Leishmania donovani LDBPK_364240 (Tetratricopeptide SHNi-TPR domain-containing protein)

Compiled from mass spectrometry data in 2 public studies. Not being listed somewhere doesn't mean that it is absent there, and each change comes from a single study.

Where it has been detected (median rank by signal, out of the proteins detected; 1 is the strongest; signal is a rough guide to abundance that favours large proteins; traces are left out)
- cultured cells: no. 1200 of 5800 (2 studies, 940 to 1400)
- axenic amastigotes: no. 850 of 2500 (1 study)

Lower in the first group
- 48 h putrescine starvation vs putrescine-supplemented 0 h [Leishmania donovani ornithine decarboxylase deletion (del-odc) promastigotes]: 1.5× (n=3)